OsPBG1 Proteasome subunit beta, Oryza sativa [Q9LST4]

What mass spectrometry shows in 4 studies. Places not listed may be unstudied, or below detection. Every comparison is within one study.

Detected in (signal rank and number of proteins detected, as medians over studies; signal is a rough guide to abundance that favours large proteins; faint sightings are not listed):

  shoot — #720 of 4300 (1 study)
  shoot (Oryza sativa with Rhizoctonia solani) — #740 of 4300 (1 study)
  seedling — #780 of 4200 (1 study)
  leaf — #1900 of 8200 (2 studies, 1400 to 2400)